**Homo sapiens Tubulin epsilon and delta complex protein 1 (TEDC1)**

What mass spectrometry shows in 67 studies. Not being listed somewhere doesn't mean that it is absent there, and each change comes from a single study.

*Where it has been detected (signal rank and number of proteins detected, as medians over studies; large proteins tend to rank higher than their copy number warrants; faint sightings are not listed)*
* OECM-1 cells [rank 1100 of 6700 (1 study)]
* H1299 cells [rank 2300 of 5900 (2 studies, 720 to 3900)]
* SK-MEL-28 cells [rank 3500 of 11000 (1 study)]
* Flp-In T-REx 293 cells [rank 3700 of 8300 (1 study)]
* LS180 cells [rank 4400 of 11000 (1 study)]
* skeletal muscle [rank 3000 of 5100 (1 study)]
* HEK293 cells [rank 4100 of 8000 (6 studies, 1700 to 6200)]
* HCT116 cells [rank 4400 of 8800 (4 studies, 3500 to 5300)]
* HEK293T cells [rank 4200 of 8100 (8 studies, middle half 4000 to 5400)]
* 1321N1 cells [rank 5000 of 11000 (1 study)]
* HEK293 Flp-In cells [rank 4700 of 8400 (1 study)]
* T-REx-293 cells [rank 5100 of 8900 (1 study)]
* Jurkat cells [rank 4800 of 7700 (3 studies, 4700 to 5200)]
* lymphoma cell lines [rank 5200 of 9100 (1 study)]
* NCI-H660 cells [rank 5400 of 9500 (1 study)]
* LNCaP cells [rank 5200 of 8800 (1 study)]
* MCF7 cells [rank 5000 of 7600 (5 studies, 3200 to 5700)]
* A549 cells [rank 5100 of 7900 (3 studies, 4500 to 6100)]
* HaCaT cells [rank 5500 of 9000 (2 studies, 5200 to 5800)]
* RC-K8 cells [rank 5200 of 7800 (1 study)]
* Huh7 cells [rank 5300 of 8200 (5 studies, 4200 to 5600)]
* A375 cells [rank 5400 of 8500 (2 studies, 5200 to 5600)]
* Flp-In 293 cells [rank 5200 of 7700 (1 study)]
* PC-3 cells [rank 5900 of 9000 (1 study)]
* SH-SY5Y cells [rank 5800 of 8400 (1 study)]
* SW480 cells [rank 6000 of 8800 (2 studies, 5700 to 6400)]
* prostate cancer cells [rank 6600 of 9600 (1 study)]
* iPSC-derived cardiomyocytes [rank 7500 of 11000 (1 study)]

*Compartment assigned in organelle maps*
* nucleus (UniProt gives cell projection and cilium) [U2OS cells, HEK293 cells]
* centrosome [HEK293 cells]

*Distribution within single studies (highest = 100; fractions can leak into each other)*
* MDA-MB-453 cells 100, BT-549 cells 62, HCC2157 cells 61, HCC1937 cells 58, down to SUM185PE cells 45
* fractions of HEK293T cells: microsomes 100, SEC61b-positive ER membrane vesicles 53, whole 41

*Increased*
* human Flp-In T-REx HEK293 cells inducibly expressing V5-FLAG-tagged GCase or empty vector | E326K GCase overexpression vs empty vector | 1.4x (n=2)
* human MCF7 breast cancer cells | long-term estrogen-deprived (LTED) vs parental, both serum-starved and unstimulated | 1.7x (n=3)

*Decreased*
* human A549 lung carcinoma cells | cisplatin vs dimethylformamide vehicle | 1.6x (n=5)
* embryoid bodies differentiated from human HS980 embryonic stem cells vs human HS980 embryonic stem cells | embryoid body differentiation vs undifferentiated stem cells | 1.4x (n=3)
* human HCC827 lung adenocarcinoma cells | gefitinib-resistant HCC827/GR vs parental HCC827 | quantified only in HCC827 parental (n=3)
* human HCT-116 colon cancer cells | CB039 (24 h) vs DMSO | 1.6x (n=4)
* human HEK293T cells | chronic heat stress 39 °C for 1 day vs 37 °C, Hsp90α knockout | 1.6x (n=3)
* human HEK293T cells | chronic heat stress 39 °C for 4 days vs 37 °C, Hsp90α knockout | 1.5x (n=3)
* human HT29 colorectal cancer cells | PHD2 and GSTP1 double knockout vs control | 2.3x (n=3)
* NP-40-insoluble fraction of human IMR90 lung fibroblasts | replicative senescent vs proliferative, both ATP-supplemented | 2.1x (n=4)
* proliferative early-passage human IMR90 lung fibroblasts | DMAG-17 (3 days) vs untreated | quantified only in untreated (n=3)
* proliferative early-passage human IMR90 lung fibroblasts | hydrogen peroxide (2 h, lysed 24 h later) vs untreated | quantified only in untreated (n=3)
* H9 human embryonic stem cells differentiating into induced neurons by NGN2 induction | day 4 vs day 0 of neuronal differentiation | 2x (n=2)
* H9 human embryonic stem cells differentiating into induced neurons by NGN2 induction | day 6 vs day 0 of neuronal differentiation | 2.1x (n=2)
* H9 human embryonic stem cells differentiating into induced neurons by NGN2 induction | day 8 vs day 0 of neuronal differentiation | 2.9x (n=2)
* H9 human embryonic stem cells differentiating into induced neurons by NGN2 induction | day 10 vs day 0 of neuronal differentiation | 3.3x (n=2)
* H9 human embryonic stem cells differentiating into induced neurons by NGN2 induction | day 12 vs day 0 of neuronal differentiation | 3.1x (n=2)
* chronically BRAF-inhibitor adapted human K029A melanoma cells | pitavastatin (24 h) vs DMSO, in LacZ-expressing cells | 1.4x (n=3)
* lysosomes isolated by Lyso-IP from human K562 CRISPRi cells (total lysosomal extract) | ATP6V1E1 knockdown vs non-targeting control | 2.3x (n=3)
* human LNCaP cells grown in charcoal-stripped serum medium | 10 nM R1881 vs ethanol vehicle | quantified only in vehicle (n=3)
* human LNCaP cells | compound T (48 h) vs DMSO | 1.9x (n=3)
* human MCF7 breast cancer cells | STARD7 shRNA knockdown vs control shRNA | 1.9x (n=3)
* human MDA-MB-231 breast cancer cells | palbociclib (7 days) vs DMSO, in serum-containing medium | 1.8x (n=2)
* human MDA-MB-231 breast cancer cells | palbociclib (7 days) vs DMSO, serum-free medium for the last 24 h | 1.6x (n=3)
* human MIA PaCa-2 pancreatic cancer cells | JPH203 vs untreated | 1.4x (n=3)
* human MM.1S multiple myeloma cells | palbociclib (24 h) vs DMSO | 1.3x (n=2)
* human NCI-H1944 lung adenocarcinoma cells | IFN-γ (48 h) vs no IFN-γ, both with PTP4A1 siRNA | 1.4x (n=3)
* human NCI-H660 cells | compound T (48 h) vs DMSO | 1.5x (n=3)
* human PC3 cells | compound T (48 h) vs DMSO | 2.2x (n=3)
* human PC-3 prostate cancer cells | β-boswellic acid (50 µM, 48 h) vs untreated | 2.1x (n=3)
* human SH-SY5Y neuroblastoma cells | differentiation for 10 days vs undifferentiated, wild type | quantified only in WT undifferentiated (n=3)
* human SKOV3-IP1 ovarian cancer cells | 500 nM decitabine vs untreated | 2x (n=3)
* human SW1222 colorectal cancer cells | hypoxia vs normoxia, both at pH 6.4 | 2.2x (n=3)

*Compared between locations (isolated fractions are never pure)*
* human HEK293T cells expressing cleavable epitope-tagged SEC61b | microsomes vs cell lysate | 2.2x higher (n=3)

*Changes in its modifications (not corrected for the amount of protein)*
* S35 phosphorylation (Q86SX3): human HaCaT cells | 10% serum (10 min) vs untreated | 21x lower (n=4)
* S403 phosphorylation (Q86SX3): human RC-K8 lymphoma cell clones | ZNF217 knockout vs wild type | 3x lower (n=4)